== Proteome changes in adult female Drosophila melanogaster at day 4 after Lsp2 knockdown ==

Lsp2 is a major storage protein that carries amino acids from the larval diet through metamorphosis. In this study, lowering it was linked to reduced ribosomal protein levels and translation in early adulthood and to longer lifespan. Adult females with RNA interference against Lsp2 were compared on day 4 of adulthood with flies expressing a control RNAi against lacZ.

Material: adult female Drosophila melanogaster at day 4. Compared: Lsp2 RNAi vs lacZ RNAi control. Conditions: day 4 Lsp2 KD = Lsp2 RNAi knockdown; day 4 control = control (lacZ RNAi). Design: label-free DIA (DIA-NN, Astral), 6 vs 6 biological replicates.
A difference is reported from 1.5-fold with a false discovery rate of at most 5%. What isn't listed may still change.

Of 7629 proteins compared, 37 were higher and 76 lower in “day 4 Lsp2 KD” than in “day 4 control”.

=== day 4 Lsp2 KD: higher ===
  Dmel\CG16898 FI06026p [A1ZBR1]; 23x, 6/6 agree, q=2e-11
  TotC Protein Turandot C [Q8IN43]; 6.4x, 6/6 agree, q=1e-06
  TotM Protein Turandot M [Q9VMR8]; 6x, 6/6 agree, q=2e-05
  TotA Protein Turandot A [Q8IN44]; 5.6x, 6/6 agree, q=2e-06
  BcDNA:RH70154 FI09204p [Q9VK39]; 3.4x, 6/6 agree, q=7e-07
  TotX Protein Turandot X [Q8IN41]; 2.6x, 6/6 agree, q=0.0005
  Cyp6a17 Probable cytochrome P450 6a17 [Q9V770]; 2.5x, 6/6 agree, q=0.001
  Dmel\CG17325 GEO09657p1 [Q9VJ48]; 2.4x, 6/6 agree, q=7e-08
  Cyp4d21 Probable cytochrome P450 4d21 [Q9VLZ7]; 2.4x, 6/6 agree, q=5e-07
  Dmel\CG13044 LP19160p [Q9VV23]; 2.4x, 6/6 agree, q=3e-05
  Dmel\CG34215 GEO11311p1 [A8DY49]; 2.3x, 6/6 agree, q=0.02
  Ag5r Antigen 5-related, isoform A [Q9VY18]; 2x, 6/6 agree, q=0.002
  Pxd Peroxidase [Q01603]; 2x, 6/6 agree, q=2e-06
  Dmel\CG15414 IP10807p [Q9VQR5]; 2x, 6/6 agree, q=3e-05
  Lcp65Ag3 FI01403p [Q9I7Q6]; 1.9x, 6/6 agree, q=0.001
  Vajk3 HL02234p [Q9V3Z9]; 1.8x, 6/6 agree, q=0.0002
  Dmel\CG30002 Peptidase S1 domain-containing protein [E1JH19]; 1.7x, 6/6 agree, q=0.01
  Dmel\CG16826 Uncharacterized protein, isoform A [Q9VK00]; 1.7x, 6/6 agree, q=0.009
  Dmel\CG13065 GEO08383p1 [Q9VV13]; 1.7x, 6/6 agree, q=0.009
  Dmel\CG16799 lysozyme [A1ZBX6]; 1.7x, 6/6 agree, q=0.004
  DmNAT3 Transporter [Q9VSV2]; 1.7x, 6/6 agree, q=0.007
  Dmel\CG34138 IP17336p [A1A701]; 1.7x, 6/6 agree, q=0.008
  Cpr30F Cuticular protein 30F [Q8IPD8]; 1.6x, 6/6 agree, q=0.0001
  trpl Transient-receptor-potential-like protein [P48994]; 1.6x, 6/6 agree, q=3e-08
  Dmel\CG31809 Uncharacterized protein, isoform B [Q8INZ8]; 1.6x, 6/6 agree, q=0.0002
  Vajk2 RH04334p [Q8SZM2]; 1.6x, 6/6 agree, q=0.0001
  Dmel\CG15169 Uncharacterized protein [Q9VJ23]; 1.6x, 6/6 agree, q=0.0008
  CG13513 IP04672p [Q4V6L7]; 1.6x, 6/6 agree, q=0.02
  yellow-d2 Bee-milk protein [Q9W1R0]; 1.5x, 6/6 agree, q=0.007
  Cpr47Eg Cuticular protein 47Eg [Q7JZV0]; 1.5x, 6/6 agree, q=0.0003
  Dmel\CG11380 RE11315p [Q9W5A9]; 1.5x, 6/6 agree, q=0.02
  Dmel\CG5399 GH25158p [Q9VF46]; 1.5x, 6/6 agree, q=0.03
  Lcp65Ad Cuticle protein LCP65Ad [P91939]; 1.5x, 6/6 agree, q=0.002
  NimC1 Nimrod C1, isoform A [Q9VJU5]; 1.5x, 6/6 agree, q=0.04

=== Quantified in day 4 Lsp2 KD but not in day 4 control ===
  Mal-B1 alpha-glucosidase [Q9VKE6]; 6/6 replicates
  lectin-33A Lectin-33A [Q9VKL8]; 6/6 replicates
  Sid IP21418p [Q9VAU2]; 6/6 replicates

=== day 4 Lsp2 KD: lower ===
  Lsp2 Larval serum protein 2 [Q24388]; 43x, 6/6 agree, q=1e-07
  Dmel\CG8539 FI17864p1 [Q9VS80]; 19x, 6/6 agree, q=3e-09
  Lsp1beta Larval serum protein 1 beta chain [P11996]; 13x, 6/6 agree, q=3e-09
  Dmel\CG9616 Serine protease gd N-terminal domain-containing protein [Q9VFL7]; 5.7x, 6/6 agree, q=0.05
  Lsp1alpha Larval serum protein 1 alpha chain [P11995]; 4.9x, 6/6 agree, q=0.002
  Dmel\CG8665 10-formyltetrahydrofolate dehydrogenase [Q9VIC9]; 4.7x, 6/6 agree, q=4e-12
  GH05741 Carboxylic ester hydrolase [Q9Y141]; 4.2x, 5/5 agree, q=3e-08
  Hsp22 Heat shock protein 22 [P02515]; 3.5x, 6/6 agree, q=2e-10
  tobi RE74917p [Q9VBR6]; 3.2x, 6/6 agree, q=1e-05
  Ugt36E1 UDP-glucuronosyltransferase [Q9VJ45]; 3x, 6/6 agree, q=6e-07
  Hpd 4-hydroxyphenylpyruvate dioxygenase [Q9VPF3]; 2.8x, 6/6 agree, q=4e-09
  Lsp1gamma Larval serum protein 1 gamma chain [P11997]; 2.7x, 6/6 agree, q=0.03
  Cp15 Chorion protein S15 [P07185]; 2.6x, 6/6 agree, q=0.0005
  NimB2 HL01444p [Q7KTA1]; 2.5x, 6/6 agree, q=2e-07
  Obp99a General odorant-binding protein 99a [Q9VAJ4]; 2.5x, 6/6 agree, q=1e-07
  Lectin-galC1 Galactose-specific C-type lectin, isoform A [Q9VIX1]; 2.4x, 6/6 agree, q=8e-07
  hll Long-chain-fatty-acid--CoA ligase heimdall [Q9V3U0]; 2.1x, 6/6 agree, q=3e-05
  Faa Fumarylacetoacetase [Q9VZI8]; 1.9x, 6/6 agree, q=2e-05
  Cyp6a14 Probable cytochrome P450 6a14 [Q9V4U7]; 1.9x, 6/6 agree, q=6e-05
  alpha-Est2 Alpha-Esterase-2, isoform A [Q961N0]; 1.9x, 6/6 agree, q=5e-06
  CG9154 Protein-lysine N-methyltransferase CG9154 [Q9VMH7]; 1.9x, 6/6 agree, q=3e-05
  Dmel\CG10467 Aldose 1-epimerase [Q9VRU1]; 1.8x, 6/6 agree, q=3e-06
  teq Tequila, isoform G [Q9VSU2]; 1.8x, 6/6 agree, q=3e-05
  Alg10 Dol-P-Glc:Glc(2)Man(9)GlcNAc(2)-PP-Dol alpha-1,2-glucosyltransferase [Q8T8L8]; 1.8x, 2/2 agree, q=0.04
  Obp57a General odorant-binding protein 57a [Q8MKK0]; 1.8x, 6/6 agree, q=7e-08
  CG14105 Tetratricopeptide repeat protein 36 homolog [Q9VU70]; 1.8x, 6/6 agree, q=2e-05
  stl Stall, isoform C [Q9W1Z6]; 1.8x, 2/2 agree, q=0.04
  Dmel\CG17109 N-acyl-aliphatic-L-amino acid amidohydrolase [Q9VCR0]; 1.8x, 6/6 agree, q=0.0002
  Dmel\CG10208 RE64534p [Q9VCH7]; 1.8x, 6/6 agree, q=0.002
  fs(1)N EG:8D8.1 protein [O76904]; 1.8x, 6/6 agree, q=0.0005
  Obp56a General odorant-binding protein 56a [Q9V8Y2]; 1.7x, 6/6 agree, q=2e-05
  CG12562 Aldose 1-epimerase [Q9VP02]; 1.7x, 6/6 agree, q=9e-06
  CG8475 Uncharacterized protein [Q0E8L1]; 1.7x, 6/6 agree, q=0.006
  Dmel\CG6733 N-acyl-aliphatic-L-amino acid amidohydrolase [Q9VCQ9]; 1.7x, 5/5 agree, q=0.008
  Gr63a Gustatory and odorant receptor 63a [Q9VZL7]; 1.7x, 6/6 agree, q=0.03
  Dmel\CG16965 MIP16835p1 [Q9VKD9]; 1.7x, 6/6 agree, q=8e-06
  Achl Achilles, isoform A [A1Z9R1]; 1.7x, 6/6 agree, q=0.003
  Cyp12c1 Probable cytochrome P450 12c1, mitochondrial [Q9VVR9]; 1.7x, 6/6 agree, q=0.0003
  Had1 L-gulonate 3-dehydrogenase [Q9VXI1]; 1.7x, 6/6 agree, q=8e-06
  AttC Attacin-C [Q95NH6]; 1.7x, 6/6 agree, q=0.003
  Sodh1 Sorbitol dehydrogenase [O97479]; 1.7x, 6/6 agree, q=2e-05
  PPO2 Phenoloxidase 2 [Q9V521]; 1.7x, 6/6 agree, q=2e-05
  Cyp12d1-p Probable cytochrome P450 12d1 proximal, mitochondrial [P82712]; 1.7x, 6/6 agree, q=2e-06
  Dmel\CG12983 Uncharacterized protein, isoform D [B7Z092]; 1.7x, 6/6 agree, q=0.05
  Act42A Actin-42A [P02572]; 1.6x, 6/6 agree, q=0.002
  clos Closca [A8DQW8]; 1.6x, 6/6 agree, q=0.002
  H Protein hairless [Q02308]; 1.6x, 3/3 agree, q=0.04
  Nepl18 Neprilysin-like 18 [Q9VAS2]; 1.6x, 6/6 agree, q=5e-06
  PGRP-SD Peptidoglycan-recognition protein SD [Q9VS97]; 1.6x, 6/6 agree, q=0.0003
  BEST:GH09055 Zinc carboxypeptidase A 1 [Q7JVX3]; 1.6x, 6/6 agree, q=0.0001
  glob1 GEO09476p1 [Q9VF15]; 1.6x, 6/6 agree, q=1e-07
  betaGlu Beta-glucuronidase [Q9V9T9]; 1.6x, 6/6 agree, q=0.05
  Cyp6a20 Probable cytochrome P450 6a20 [Q9V773]; 1.6x, 6/6 agree, q=8e-07
  Trm7-34 tRNA (guanosine(34)-2'-O)-methyltransferase [Q9VDD9]; 1.6x, 6/6 agree, q=0.02
  Cp36 Chorion protein S36 [P07182]; 1.6x, 6/6 agree, q=0.05
  Hml Hemolectin, isoform B [M9PCE5]; 1.6x, 6/6 agree, q=0.0003
  CG33295 FI01864p [Q9VME1]; 1.6x, 6/6 agree, q=0.002
  Dmel\CG33120 GH11223p [Q9VJ41]; 1.6x, 6/6 agree, q=0.03
  Dmel\CG9147 Uncharacterized protein, isoform A [Q9VMI0]; 1.6x, 6/6 agree, q=0.0001
  GstE14 Glutathione S-transferase E14 [Q7JYX0]; 1.6x, 6/6 agree, q=4e-05
  Amy-p/Amy-d Alpha-amylase A [P08144]; 1.5x, 6/6 agree, q=0.003
  Lcp2 Larval cuticle protein 2 [P07187]; 1.5x, 5/6 agree, q=0.04
  Pxt Chorion peroxidase [Q9VEG6]; 1.5x, 6/6 agree, q=0.006
  Dmel\CG31075 Uncharacterized protein, isoform A [Q9VB96]; 1.5x, 6/6 agree, q=5e-05
  Dmel\CG7322 RH57257p [Q9VWP2]; 1.5x, 6/6 agree, q=2e-05
  Dmel\CG15369 GEO12084p1 [Q9W370]; 1.5x, 6/6 agree, q=0.0003
  Dmel\CG6034 Amine oxidase domain-containing protein [Q9VVK2]; 1.5x, 6/6 agree, q=0.003
  arg Arginase [O76895]; 1.5x, 6/6 agree, q=2e-05
  Irk3 Inwardly rectifying potassium channel 3, isoform C [X2JAW9]; 1.5x, 6/6 agree, q=0.0007
  Dmel\CG12316 GH22749p [Q9VUL6]; 1.5x, 5/5 agree, q=0.03
  EG:BACR7A4.14 EG:BACR7A4.14 protein [Q9U1L2]; 1.5x, 6/6 agree, q=1e-05
  CG4456 Rhodanese domain-containing protein CG4456 [P22978]; 1.5x, 6/6 agree, q=0.02
  CG6676 GH13859p [Q95SM8]; 1.5x, 6/6 agree, q=0.002
  Dmel\CG31862 Uncharacterized protein [Q8IP88]; 1.5x, 6/6 agree, q=0.02
  Dmel\CG31704 GEO10195p1 [Q8IPA4]; 1.5x, 6/6 agree, q=0.005

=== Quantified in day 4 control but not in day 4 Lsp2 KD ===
  Dmel\CG12224 NADP-dependent oxidoreductase domain-containing protein [Q9VGF2]; 6/6 replicates

Several Turandot stress peptides (TotA, TotC, TotM, TotX) are higher; these humoral proteins are secreted by the fat body. Along with the Lsp1 chains, the tyrosine catabolic enzymes 4-hydroxyphenylpyruvate dioxygenase and fumarylacetoacetase are lower. The samples include ovaries, so the lower chorion protein S15 may reflect a difference in egg chamber maturation.